# Tnnt2 Troponin T, cardiac muscle in Mus musculus [P50752]

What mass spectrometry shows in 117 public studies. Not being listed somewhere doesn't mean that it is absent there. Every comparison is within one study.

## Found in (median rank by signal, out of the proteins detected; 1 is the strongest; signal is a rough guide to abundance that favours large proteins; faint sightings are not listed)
- left ventricle | no. 22 of 4700 (6 studies, 17 to 160)
- right ventricle | no. 28 of 4800 (4 studies, 23 to 130)
- heart infarct border zone | no. 27 of 2900 (1 study)
- right atrium | no. 38 of 5500 (2 studies, 21 to 54)
- heart left ventricle | no. 26 of 2500 (8 studies, middle half 15 to 58)
- heart | no. 31 of 3300 (40 studies, middle half 21 to 74)
- cardiomyocytes | no. 22 of 1600 (4 studies, 16 to 29)
- left atrium | no. 50 of 5300 (2 studies, 17 to 82)
- cardiac outflow tract | no. 74 of 6200 (1 study)
- aortic root | no. 100 of 2400 (1 study)
- thoracic aorta | no. 310 of 7900 (1 study)
- heart endothelial cells | no. 100 of 820 (1 study)
- embryonic heart ventricle | no. 110 of 500 (1 study)
- triceps brachii muscle | no. 280 of 2000 (1 study)
- C2C12 myotubes | no. 440 of 3700 (4 studies, 300 to 730)
- diaphragm | no. 680 of 6100 (1 study)
- lung | no. 1000 of 5400 (14 studies, middle half 690 to 1600)
- muscle stem cells | no. 1300 of 6900 (1 study)
- skeletal muscle | no. 1000 of 3700 (6 studies, 310 to 2600)
- tail tendon | no. 920 of 2300 (1 study)
- primary myoblasts | no. 1400 of 5000 (2 studies, 1400 to 1500)
- lung tumor | no. 1400 of 4400 (1 study)
- skeletal muscle fibers | no. 850 of 1700 (2 studies, 420 to 1300)
- back skin | no. 1700 of 3600 (1 study)
- muscle-tendon junction | no. 1900 of 3400 (1 study)
- soleus muscle | no. 2400 of 4800 (5 studies, 530 to 2700)
- lung neutrophils | no. 2200 of 3800 (1 study)
- head | no. 3000 of 5800 (1 study)
- tendon | no. 2400 of 3600 (1 study)

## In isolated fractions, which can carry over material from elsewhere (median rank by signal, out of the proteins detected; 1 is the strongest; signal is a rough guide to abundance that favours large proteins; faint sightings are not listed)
- heart left ventricle, soluble fraction | no. 67 of 3800 (1 study)
- heart, membranes | no. 100 of 3800 (2 studies, 27 to 170)
- lung, nuclear extract | no. 310 of 7400 (1 study)
- C2C12 myotubes, culture medium | no. 180 of 1200 (1 study)
- heart, mitochondria | no. 190 of 1300 (8 studies, middle half 140 to 210)
- blood plasma, extracellular vesicles | no. 290 of 1700 (2 studies, 100 to 480)
- heart, decellularized extracellular matrix | no. 520 of 2600 (1 study)
- lung, soluble fraction | no. 540 of 1900 (1 study)

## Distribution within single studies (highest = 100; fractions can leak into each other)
- heart 100, lung 44, liver 27, skeletal muscle 27, down to cerebellum 21
- heart 100, skeletal muscle 2, lung 1

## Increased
- primary myoblasts isolated from mouse gastrocnemius muscle and expanded in culture; ERK inhibitor (24 h) vs DMSO: 9.1× (n=3)

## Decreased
- C2C12 mouse myotubes; sorafenib vs DMSO: 2.3× (n=3)
- hearts of 26-day-old Bud23 fl/fl mice; Bud23 knockout (Mck-Cre) vs Cre-negative littermate control: 1.5× (n=3)
- ultrapure mitochondria isolated from hearts of 17-week-old mice; Ssbp1 knockout vs control: 4.5× (n=5)
- heart tissue of mice; heterozygous Chchd10 mutant knock-in vs wild type: 1.6× (n=4)
- heart of young mice; cardiac-specific Cox10 knockout vs wild type: 1.6× (n=5)
- Percoll-purified mitochondria from hearts of mice; Polrmt knockout vs control: 1.9× (n=9)
- Percoll-purified mitochondria from hearts of mice; Mterf4 knockout vs control: 2.5× (n=4)
- Percoll-purified mitochondria from hearts of mice; Lrpprc knockout vs control: 5.1× (n=3)
- hearts of C57BL/6J mice; Ant1 knockout vs wild type: 1.8× (n=3)
- lung of adult male C57BL/6 mice; LPS vs saline control: 1.5× (n=3)
- lung of adult male C57BL/6 mice; LPS plus insulin vs saline control: 2× (n=3)
- lung of adult C57BL/6J mice; Adh5 knockout vs wild type, both bleomycin-treated: 1.3× (n=3)
- triceps muscle of mice; exercise training vs sedentary: 2.2× (n=5)

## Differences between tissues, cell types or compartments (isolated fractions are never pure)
- Mus musculus; heart vs skeletal muscle: 3.3× higher (n=4)
- Mus musculus nuclear extract; lung vs liver, ZT7: quantified only in Lung ZT7 (n=3)
- single skeletal muscle fibres from mice; fast-twitch vs slow-twitch fibres, wild type: 130× lower (n=4)